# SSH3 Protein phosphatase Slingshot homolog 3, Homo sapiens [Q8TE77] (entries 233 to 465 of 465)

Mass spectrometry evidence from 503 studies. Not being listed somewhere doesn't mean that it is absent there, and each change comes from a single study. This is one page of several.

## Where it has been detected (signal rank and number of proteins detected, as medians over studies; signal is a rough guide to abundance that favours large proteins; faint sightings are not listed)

pelvis bone marrow	no. 3300 of 5500 (1 study)
OVCAR-3 cells	no. 4100 of 8700 (2 studies, 3500 to 4700)
SKOV3-IP1 cells	no. 3500 of 6300 (1 study)
lung endothelial cells	no. 4100 of 8500 (1 study)
liver endothelial cells	no. 4100 of 8400 (1 study)
GAMG cells	no. 3700 of 7000 (2 studies, 3200 to 4300)
Merkel cell carcinoma xenograft tumor (Homo sapiens with Mus musculus)	no. 4600 of 11000 (1 study)
SK-MEL-28 cells	no. 4700 of 11000 (1 study)
PSN1 cells	no. 4200 of 8900 (1 study)
CD34+ hematopoietic stem/progenitor cells	no. 3700 of 7000 (1 study)
skull bone marrow	no. 3000 of 4300 (1 study)
HCT116 cells	no. 3500 of 6000 (17 studies, middle half 3200 to 3800)
choroid plexus organoids	no. 3600 of 6300 (1 study)
GP2d cells	no. 3500 of 6200 (1 study)
MV4-11 cells	no. 3900 of 7400 (3 studies, 3000 to 3900)
LPS141 cells	no. 3700 of 6600 (1 study)
liver	no. 3200 of 4900 (8 studies, middle half 2400 to 3200)
right atrium	no. 3300 of 5200 (2 studies, 3000 to 3700)
HepG2 cells	no. 4100 of 7800 (11 studies, middle half 3700 to 5200)
LS174T cells	no. 3600 of 6000 (1 study)
A549-ACE2 cells	no. 3600 of 6000 (2 studies, 3400 to 3800)
kidney tubules	no. 3300 of 5000 (1 study)
HUVEC	no. 4400 of 8900 (2 studies, 3900 to 4800)
dermal lymphatic endothelial cells	no. 3200 of 4600 (1 study)
kidney endothelial cells	no. 4300 of 8500 (1 study)
A549-ACE2 cells (Homo sapiens with Severe acute respiratory syndrome coronavirus 2)	no. 3600 of 6000 (2 studies, 3300 to 4000)
melanoma	no. 4000 of 7300 (3 studies, 2900 to 4200)
Huh7 cells (Homo sapiens with SARS coronavirus)	no. 3800 of 6500 (1 study)
cardiac endothelial cells	no. 4300 of 8400 (1 study)
substantia nigra	no. 3400 of 5200 (1 study)
leukemic stem/progenitor cells	no. 4200 of 7800 (1 study)
RKO cells	no. 4000 of 7100 (4 studies, 2500 to 4800)
glioblastoma	no. 4300 of 8300 (2 studies, 3500 to 5100)
anterior lens capsule	no. 3500 of 5500 (1 study)
A431 cells	no. 4200 of 8000 (2 studies, 3200 to 5300)
giant cell tumor of bone cells	no. 4000 of 7000 (1 study)
foreskin fibroblasts	no. 4100 of 7200 (1 study)
prefrontal cortex	no. 4400 of 8500 (1 study)
1321N1 cells	no. 5000 of 11000 (1 study)
VL-17A cells	no. 3700 of 6100 (1 study)
mobilized peripheral blood CD34+ cells	no. 4400 of 8300 (1 study)
kidney tubulointerstitium	no. 4000 of 6800 (1 study)
HFFF2 cells (Homo sapiens with Human betaherpesvirus 5)	no. 4000 of 6800 (1 study)
cultured cancer cells	no. 4400 of 8300 (1 study)
left atrium	no. 3500 of 5300 (1 study)
LNCaP cells	no. 4000 of 6600 (3 studies, 3400 to 4200)
WM239A cells	no. 4100 of 7200 (1 study)
induced pluripotent stem cells	no. 4300 of 7900 (4 studies, 3800 to 6400)
tonsil	no. 3500 of 5000 (1 study)
U2OS cells	no. 4300 of 7600 (7 studies, 390 to 5000)
mesenchymal stem cells	no. 4100 of 6900 (2 studies, 3600 to 4600)
U251 cells	no. 3700 of 5400 (1 study)
pelvis	no. 3700 of 5400 (1 study)
KM12SM cells	no. 4100 of 6700 (1 study)
liver sinusoidal endothelial cells	no. 4100 of 6800 (1 study)
NCI-H1568 cells	no. 4200 of 7200 (1 study)
hESC-derived organoids	no. 4200 of 7200 (1 study)
HaCaT cells (Homo sapiens with Human alphaherpesvirus 1)	no. 3800 of 5800 (1 study)
prostate cancer cells	no. 4600 of 8400 (2 studies)
SW620 cells	no. 4200 of 6800 (3 studies, 3500 to 4500)
colon cancer cells	no. 4000 of 6100 (1 study)
pancreatic islets	no. 4200 of 6900 (1 study)
vertebra	no. 3800 of 5700 (1 study)
OV81.2 cells	no. 4300 of 7200 (1 study)
SH-SY5Y cells	no. 4700 of 8400 (3 studies, 4300 to 5500)
MIA PaCa-2 cells	no. 4500 of 7800 (2 studies, 4500 to 4600)
aortic endothelial cells	no. 4800 of 8600 (1 study)
HAP1 cells	no. 4500 of 7600 (5 studies, 2600 to 5200)
A549-hACE2 cells	no. 4300 of 6700 (1 study)
pancreatic neuroendocrine neoplasm	no. 4400 of 7000 (1 study)
A549-hACE2 cells (Homo sapiens with Severe acute respiratory syndrome coronavirus 2)	no. 4300 of 6700 (1 study)
Huh7 cells (Homo sapiens with MERS coronavirus)	no. 4400 of 6900 (1 study)
HFFF-TERT fibroblasts (Homo sapiens with human cytomegalovirus)	no. 4500 of 7300 (1 study)
differentiated neural progenitor cells	no. 4100 of 5900 (1 study)
fibroblasts (Homo sapiens with human cytomegalovirus)	no. 4300 of 6600 (1 study)
midbrain organoids	no. 4200 of 6300 (1 study)
pancreatic cancer cells	no. 4500 of 7000 (2 studies, 3600 to 5400)
iPSC-derived astrocytes (Homo sapiens with JC polyomavirus)	no. 4700 of 7600 (1 study)
THP-1 macrophages (Homo sapiens with Vaccinia virus)	no. 4600 of 7200 (1 study)
U-87 MG cells	no. 4800 of 7900 (2 studies, 4300 to 5200)
bone marrow mesenchymal stem cells	no. 4500 of 7100 (1 study)
KM12 cells	no. 4500 of 6700 (1 study)
PANC-1 cells	no. 4900 of 8200 (2 studies, 4600 to 5300)
DAOY cells	no. 4600 of 7000 (1 study)
valve interstitial cells	no. 4800 of 7600 (1 study)
brain endothelial cells	no. 5100 of 8500 (1 study)
JHOC-5 cells	no. 4600 of 6900 (2 studies, 3400 to 5900)
HEK293T cells	no. 5300 of 9000 (4 studies, 2600 to 5600)
LM2 cells	no. 4800 of 7400 (1 study)
IMR-90 cells	no. 4800 of 7500 (1 study)
HEK293 cells	no. 5300 of 8600 (4 studies, 4500 to 5600)
osteosarcoma cells	no. 4900 of 7100 (1 study)
endothelial colony forming cells	no. 5300 of 8300 (1 study)
MEL202 R625G-DEG cells	no. 5200 of 7900 (1 study)
1BR3-hTERT cells	no. 5100 of 7400 (1 study)
TT cells	no. 5400 of 8100 (1 study)
HMC3 cells	no. 5400 of 8100 (2 studies, 5300 to 5400)
SK-MEL-147 cells	no. 5400 of 8000 (1 study)

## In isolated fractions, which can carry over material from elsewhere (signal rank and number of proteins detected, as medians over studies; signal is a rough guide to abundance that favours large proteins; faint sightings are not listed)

nasal epithelial cells, mucus	no. 1100 of 4000 (1 study)

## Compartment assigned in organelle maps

cytosol	U2OS cells, HEK293 cells, THP-1 cells, CFBE41o- cells, A549 cells

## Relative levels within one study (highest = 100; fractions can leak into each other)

kidney cancer cell lines 100, prostate cancer cell lines 94, breast cancer cell lines 89, endometrium cancer cell lines 88, down to bone cancer cell lines 20
RERF-LC-KJ cells 100, ABC-1 cells 73, PC-3 cells 12
MCF7 cells 100, SK-BR-3 cells 90, LCC2 cells 72, HCC70 cells 66, down to BT-549 cells 32
T47D cells 100, HCC1419 cells 85, MCF7 cells 67, BT-20 cells 43, down to MDA-MB-157 cells 33
SUM185PE cells 100, MDA-MB-453 cells 88, HCC1937 cells 71, MDA-MB-468 cells 69, down to BT-549 cells 35
HT-29 cells 100, induced pluripotent stem cells 22, RKO cells 14
SK-MEL-1 cells 100, A375 cells 61, SH-4 cells 53, G-361 cells 36, down to SK-MEL-3 cells 24
SEM cells 100, REH cells 68, COG-LL-394h cells 61, KOPN-8 cells 58, down to COG-LL-402h cells 5
CAL-33 cells 100, Jurkat cells 12, SK-N-AS cells 11, HEK293T cells 8
HCT116 cells 100, RPE1 cells 62, U2OS cells 56, HEK293T cells 34
SNU-387 cells 100, Hep3B cells 88, PLC/PRF/5 cells 80, Huh7 cells 40, down to HuH-6 cells 12
MCF7 cells 100, NCI-H1975 cells 74, A431 cells 39, NCI-H2030 cells 34, down to LPS141 cells 6
AsPC-1 cells 100, SW1990 cells 90, HPAC cells 73, PANC-1 cells 26, down to MIA PaCa-2 cells 13
SNU-387 cells 100, Hep3B cells 87, PLC/PRF/5 cells 80, Huh7 cells 40, down to Huh-6 cells 12
CaOV3 cells 100, IGROV1 cells 87, KURAMOCHI cells 72, SK-OV-3 cells 42, down to JHOC-5 cells 32

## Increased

6 Gy irradiation (48 h) vs untreated, in PBRM1 knockout cells, in human 1BR3-hTERT immortalized fibroblasts: 1.5× (n=2)
gefitinib (48 h) vs untreated, both with control siRNA, in human A431 epidermoid carcinoma cells: 1.5× (n=3)
SARS-CoV-2 infection (24 h) vs mock, in human Calu-3 cells: 1.4× (n=3)
Torin vs DMSO, in cultured human cells (FamC set): 1.4× (n=4)
embryoid body differentiation vs undifferentiated stem cells, in embryoid bodies differentiated from human HS980 embryonic stem cells vs human HS980 embryonic stem cells: 1.4× (n=3)
neoplastic parenchyma vs histologically healthy acinar parenchyma, in microdissected parenchymal regions of pancreas from pancreatic ductal adenocarcinoma patients: 2.4× (n=9)
ATP5F1B knockout vs wild type, in human HEK293 cells: quantified only in ATP5F1B KO (n=3)
14 days on 2D polystyrene vs day 0, in CD34-positive hematopoietic stem cells from mobilized peripheral blood of healthy donors, expanded in vitro: 1.5× (n=4)
PHD2 and GSTP1 double knockout vs control, in human HT29 colorectal cancer cells: 1.5× (n=3)
MERS-CoV infection (24 h) vs mock, in human Huh7 hepatoma cells: 1.3× (n=3)
replicative senescent vs proliferative, in NP-40-soluble fraction of human IMR90 lung fibroblasts: 1.5× (n=4)
replicative senescent vs proliferative, both ATP-supplemented, in NP-40-soluble fraction of human IMR90 lung fibroblasts: 1.5× (n=4)
Inflachromene (5 days) vs untreated, in proliferative early-passage human IMR90 lung fibroblasts: 1.7× (n=3)
serum starvation (0.01% FBS, 1 day) vs complete medium, in proliferative early-passage human IMR90 lung fibroblasts: 1.7× (n=3)
day 60 vs day 5 of maturation, cTnC D65A mutant, in human iPSC-derived cardiomyocytes: 4.1× (n=3)
day 17 of differentiation vs day 0, in human induced pluripotent stem cells differentiated into keratinocytes in culture: 3.1× (n=5)
day 21 of differentiation vs day 0 iPSCs, in human Ff-I01 iPSCs differentiated into hepatocyte-like cells in 2D culture: 3× (n=3)
pitavastatin (24 h) vs DMSO, in BRAF-inhibitor resistant cells, in human K029A melanoma cells: 1.4× (n=3)
differentiation day 2 (48 h) vs proliferating myoblasts (day -1), in immortalized human KM155C25 skeletal muscle satellite cells: 1.3× (n=3)
differentiation day 3 (72 h) vs proliferating myoblasts (day -1), in immortalized human KM155C25 skeletal muscle satellite cells: 1.4× (n=3)
differentiation day 4 (96 h) vs proliferating myoblasts (day -1), in immortalized human KM155C25 skeletal muscle satellite cells: 1.5× (n=3)
10 nM R1881 vs ethanol vehicle, in human LNCaP cells grown in charcoal-stripped serum medium: 1.6× (n=3)
palbociclib (7 days) vs DMSO, in serum-containing medium, in human MDA-MB-231 breast cancer cells: 1.7× (n=2)
palbociclib (7 days) vs DMSO, serum-free medium for the last 24 h, in human MDA-MB-231 breast cancer cells: 1.5× (n=3)
pancreatic ductal adenocarcinoma vs normal, in formalin-fixed paraffin-embedded pancreas tissue from people: 2.5× (n=9)
day 59 duct-like organoids vs day 13 pancreatic progenitors, in pancreatic cells differentiated in vitro from human embryonic stem cell line HUES8: 1.4× (n=3)
long-term zinc treatment vs untreated, in human PC-3 prostate cancer cells: 1.7× (n=3)
PC3 prostate cancer cells vs benign RWPE-1 cells, both in MEM, in human PC3 prostate cancer cells vs human RWPE-1 benign prostate epithelial cells: 1.8× (n=3)
palbociclib 6 days vs 2 days, in human RPE1 cells arrested in G1 with palbociclib: 1.5× (n=3)
heterozygous USP7 knockout vs wild type, undifferentiated, in human SH-SY5Y neuroblastoma cells: 2.3× (n=3)
heterozygous USP7 knockout vs wild type, differentiated, in human SH-SY5Y neuroblastoma cells: 2.3× (n=3)
FT671 vs DMSO, undifferentiated, in human SH-SY5Y neuroblastoma cells: 2.7× (n=3)
differentiation for 10 days vs undifferentiated, wild type, in human SH-SY5Y neuroblastoma cells: 1.7× (n=3)

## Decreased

BT-549 triple-negative breast cancer cells vs non-tumorigenic MCF-10A cells, in human BT-549 breast cancer cells vs human MCF-10A breast epithelial cells: 5.9× (n=9)
development group (neonates and infants) vs children and adults, in brain microvessels isolated from post-mortem human cortex: 1.7× (n=10)
colorectal cancer tumor vs adjacent normal tissue, in colon tissue from colorectal cancer patients: 1.5× (n=45)
invasive carcinoma vs FOXJ1-negative epithelium, in laser-microdissected epithelial cells from human fallopian tube lesions and high-grade serous carcinoma: 1.7× (n=6)
BRG1 knockout after 8 months vs early time point, in human HCT116 colorectal cancer cells: 1.5× (n=2)
BI03058451 (1 µM, 24 h) vs DMSO, in human HEK293 cells: 2.8× (n=3)
cycloheximide (100 µg/ml, 24 h) vs DMSO, in human HEK293 cells: 2.6× (n=3)
CC-885 (1 µM, 24 h) vs DMSO, in human HEK293 cells: 2.4× (n=3)
MLN4924 (2 µM, 24 h) vs DMSO, in human HEK293T cells: 1.6× (n=3)
chronic heat stress 39 °C for 1 day vs 37 °C, wild type, in human HEK293T cells: 2.8× (n=3)
PNPLA3-I148M vs wild-type PNPLA3, in human Hep3B hepatoma cells with endogenous PNPLA3 (HiBiT-tagged): 1.4× (n=8)
PNPLA3-I148M vs wild-type PNPLA3, both treated with oleic acid for 16 h, in human Hep3B hepatoma cells with endogenous PNPLA3 (HiBiT-tagged): 1.4× (n=8)
HCMV infection (72 h) vs mock, in wild-type cells, in human HFF-1 foreskin fibroblasts: 2× (n=4)
HCMV infection (72 h) vs mock, in ZAP knockout cells, in human HFF-1 foreskin fibroblasts: 2.5× (n=4)
narciclasine (24 h) vs DMSO, in human HMC3 microglial cells: 2× (n=3)
Torin2 (24 h) vs DMSO, in human HMC3 microglial cells: 1.7× (n=3)
FAM134A/B/C, TEX264 and CCPG1 quintuple knockout vs wild type, in day-12 induced neurons derived from human H9 embryonic stem cells: 1.8× (n=3)
CCPG1 loss added to FAM134A/B/C and TEX264 quadruple knockout (quintuple vs quadruple knockout), in day-12 induced neurons derived from human H9 embryonic stem cells: 4.2× (n=3)
iPSC 201B7 vs parental dermal fibroblasts, in human induced pluripotent stem cells 201B7 vs human dermal fibroblasts HDF1388 in culture: 3.8× (n=3)
aneurysm tissue without thrombus vs control aorta, in infrarenal abdominal aorta tissue from human adults: 2.3× (n=5)
day 3 of neuronal differentiation vs undifferentiated iPSCs, in human KOLF2.1J iPSCs differentiated into neurons in culture: 2.5× (n=5)
day 7 of differentiation vs day 0 iPSCs, in human Ff-I01 iPSCs differentiated into hepatocyte-like cells in 2D culture: 1.3× (n=3)
day 11 of differentiation vs day 0 iPSCs, in human Ff-I01 iPSCs differentiated into hepatocyte-like cells in 2D culture: 1.5× (n=3)
chronic BRAF-inhibitor resistant vs parental, both DMSO-treated, in human K029A melanoma cells: 1.7× (n=3)
pitavastatin plus GGPP vs pitavastatin alone, in BRAF-inhibitor resistant cells, in human K029A melanoma cells: 1.4× (n=3)
LNCaP prostate cancer cells vs benign RWPE-1 cells, both in MEM, in human LNCaP prostate cancer cells vs human RWPE-1 benign prostate epithelial cells: 2× (n=3)
squamous cell carcinoma vs adenocarcinoma, in early-stage non-small cell lung cancer tumours: 1.4× (n=32)
large cell neuroendocrine carcinoma vs adenocarcinoma, in early-stage non-small cell lung cancer tumours: 1.8× (n=10)
doxycycline-induced expanded PABPN1 (Ala16) vs vehicle, in cytosolic fraction of human MB135 myoblasts with inducible PABPN1 Ala16: 1.9× (n=3)
tamoxifen-resistant (TAMR) vs parental, both serum-starved and unstimulated, in human MCF7 breast cancer cells: 1.8× (n=3)
tamoxifen-resistant (TAMR) cells with 4-hydroxytamoxifen vs parental cells in normal medium, in human MCF7 breast cancer cells: 1.6× (n=3)
MDA-MB-231 triple-negative breast cancer cells vs non-tumorigenic MCF-10A cells, in human MDA-MB-231 breast cancer cells vs human MCF-10A breast epithelial cells: 2.6× (n=9)
500 nM brequinar (7 days) vs DMSO, in human PaTu-8902 pancreatic cancer cells: 1.4× (n=3)
signet ring carcinoma cells vs non-cancerous epithelial cells, in laser-microdissected cells from formalin-fixed prostate tissue of a patient with signet ring cell carcinoma: 2.6× (n=3)
JNJ-64619178 plus indisulam (96 h) vs DMSO, in human PSN1 pancreatic cancer cells: 1.7× (n=8)
rosiglitazone vs DMSO (8 days), in in vitro differentiated human SGBS adipocytes: 1.7× (n=3)
10 µM TBBPA vs DMSO (8 days), in in vitro differentiated human SGBS adipocytes: 1.7× (n=4)
10 µM TBBPS vs DMSO (8 days), in in vitro differentiated human SGBS adipocytes: 1.9× (n=4)
10 µM TCBPS vs DMSO (8 days), in in vitro differentiated human SGBS adipocytes: 1.6× (n=4)
CDS2 knockout vs control sgRNA, in human SK-MEL-2 melanoma cells: 2.4× (n=4)
Semliki Forest virus infection vs mock, in human THP-1 cells: 1.7× (n=4)

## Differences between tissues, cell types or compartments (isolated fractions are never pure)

nucleus vs cytosol, resting cells, in Homo sapiens CD4+ T cells: 7.4× lower (n=3)
membrane/organelle fraction vs cytosol, resting cells, in Homo sapiens CD4+ T cells: 3.9× lower (n=3)
FOXJ1-positive vs FOXJ1-negative epithelium, in laser-microdissected epithelial cells from human fallopian tube lesions and high-grade serous carcinoma: 1.7× lower (n=25)
foreskin fibroblasts vs HS980 embryonic stem cells, in Homo sapiens: 1.4× higher (n=3)
HepG2 cells vs PH5CH hepatocytes, in Homo sapiens: 1.8× lower (n=3)
HLE cells vs PH5CH hepatocytes, in Homo sapiens: 2.5× lower (n=3)
HT-29 cells vs iPSCs, in Homo sapiens: 4.5× higher (n=3)
KURAMOCHI vs OVSAHO cells, in Homo sapiens: 1.8× higher (n=6)
KURAMOCHI vs NIHOVCAR3 cells, in Homo sapiens: 1.8× higher (n=6)
liver sinusoidal endothelial cells vs hepatocytes, in Homo sapiens: 2.7× lower (n=3)
islets vs exocrine tissue, non-pregnant, in Homo sapiens: 1.9× lower (n=6)
PC3 vs 22RV1 cells, both vehicle controls in full medium, in Homo sapiens: 2.2× lower (n=2)

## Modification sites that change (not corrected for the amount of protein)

S13 phosphorylation (Q8TE77): 10% serum (10 min) vs untreated, in human MIA PaCa-2 cells: 3.1× lower (n=4)
S16 phosphorylation (Q8TE77): 10% serum (10 min) vs untreated, in human cardiac myocytes (HCM) in culture: 4.9× lower (n=4)
S37 phosphorylation (Q8TE77): vvDD-IL2 vaccinia virus infection vs mock, in human PANC-1 pancreatic carcinoma cells: 1.5× lower (n=4)
S37 phosphorylation (Q8TE77): LB-100 (4 µM, 12 h) vs untreated, in human SW-480 colorectal adenocarcinoma cells: 2.4× higher (n=4)
S37 phosphorylation (Q8TE77): hypoxia and glucose deprivation vs normoxia and glucose-replete, in human T24 bladder cancer cells: 2.6× lower (n=3)
S37 phosphorylation (Q8TE77): DYRK1A knockdown (doxycycline 72 h) vs same cells without doxycycline, in human U251 glioblastoma cells carrying doxycycline-inducible shRNA: 3.2× lower (n=4)
S484 phosphorylation (Q8TE77): MRTX1257 (72 h) vs DMSO, in human NCI-H358 lung cancer cells: 1.4× higher (n=4)
S484 phosphorylation (Q8TE77): MRTX1257 (72 h) vs DMSO, in human SW837 colorectal cancer cells: 1.4× higher (n=4)
S602 phosphorylation (Q8TE77): 10% serum (10 min) vs untreated, in human BT-474 cells: 2.1× lower (n=4)
S609 phosphorylation (Q8TE77): 10% serum (10 min) vs untreated, in human BT-474 cells: 3.8× lower (n=4)
S649 phosphorylation (Q8TE77): LB-100 (4 µM, 12 h) vs untreated, in human SW-480 colorectal adenocarcinoma cells: 2.1× lower (n=4)
S653 phosphorylation (Q8TE77): MRTX1257 (24 h) vs DMSO, in human NCI-H358 lung cancer cells: 1.3× higher (n=4)
S653 phosphorylation (Q8TE77): MRTX1257 (24 h) vs DMSO, in human MIA PaCa-2 pancreatic cancer cells: 1.4× higher (n=4)
S653 phosphorylation (Q8TE77): okadaic acid vs untreated, in human retinal pigment epithelial cells: 2× lower (n=3)
S653 phosphorylation (Q8TE77): 8 days vs 0 min of differentiation, in human pluripotent stem cells differentiating into cerebral organoids: 1.6× lower (n=4)
S653 phosphorylation (Q8TE77): MRTX1257 (24 h) vs DMSO, in human SW837 colorectal cancer cells: 1.7× higher (n=4)
S70 phosphorylation (Q8TE77): 10% serum (10 min) vs untreated, in human cardiac myocytes (HCM) in culture: 4× higher (n=4)
S70 phosphorylation (Q8TE77): 10% serum (10 min) vs untreated, in human MIA PaCa-2 cells: 27× lower (n=4)
S70 phosphorylation (Q8TE77): cisplatin for 24 h vs untreated, V5-CT45 cells, in human OVCAR5 ovarian cancer cells: 1.5× higher (n=4)
S85 phosphorylation (Q8TE77): cisplatin for 24 h vs untreated, V5 control cells, in human OVCAR5 ovarian cancer cells: quantified only in V5 cisplatin 24h (n=4)
S87 phosphorylation (Q8TE77): 10% serum (10 min) vs untreated, in human cardiac myocytes (HCM) in culture: 1.6× higher (n=4)
S87 phosphorylation (Q8TE77): MRTX1257 (72 h) vs DMSO, in human NCI-H358 lung cancer cells: 1.4× higher (n=4)
S87 phosphorylation (Q8TE77): 2 µM rosiglitazone vs solvent control, in differentiated human SGBS adipocytes at day 12: 1.9× higher (n=4)
S87 phosphorylation (Q8TE77): 4 days vs 0 min of differentiation, in human pluripotent stem cells differentiating into cerebral organoids: 1.5× lower (n=4)
S87 phosphorylation (Q8TE77): 8 days vs 0 min of differentiation, in human pluripotent stem cells differentiating into cerebral organoids: 1.7× lower (n=4)
S9 phosphorylation (Q8TE77): RICTOR shRNA vs scrambled shRNA, both not irradiated, in human ACHN kidney cancer cells with RICTOR shRNA vs human ACHN kidney cancer cells with scrambled shRNA: 6.5× lower (n=4)
S9 phosphorylation (Q8TE77): advanced heart failure vs non-failing control, in left ventricle myocardium of adult humans: 2.1× higher (n=8)
S9 phosphorylation (Q8TE77): okadaic acid vs untreated, in human retinal pigment epithelial cells: 1.3× lower (n=3)
S9 phosphorylation (Q8TE77): 2 µM rosiglitazone vs solvent control, in differentiated human SGBS adipocytes at day 12: 1.8× higher (n=4)
S9 phosphorylation (Q8TE77): LB-100 (4 µM, 12 h) vs untreated, in human SW-480 colorectal adenocarcinoma cells: 2.3× lower (n=4)
T17 phosphorylation (Q8TE77): 10% serum (10 min) vs untreated, in human cardiac myocytes (HCM) in culture: 6.1× lower (n=4)
T79 phosphorylation (Q8TE77): MRTX1257 (72 h) vs DMSO, in human NCI-H358 lung cancer cells: 1.5× higher (n=4)